Large ribosomal subunit protein uL22 (rplV) in Clostridioides difficile [Q18CG1]

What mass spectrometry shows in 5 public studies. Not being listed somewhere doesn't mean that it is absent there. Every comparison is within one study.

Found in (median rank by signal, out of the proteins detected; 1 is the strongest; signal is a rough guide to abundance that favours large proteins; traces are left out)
- cultured cells: no. 50 of 1600 (3 studies, 40 to 130)
- cultured cells (Clostridioides difficile with Agathobacter rectalis): no. 170 of 1700 (1 study)
- spores: no. 570 of 1100 (1 study)

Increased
- co-culture with Bifidobacterium longum (separated by transwell membrane, 10 h) vs monoculture, in Clostridioides difficile ATCC 9689 cells grown in RCM medium in a transwell bottom chamber: 1.6× (n=4)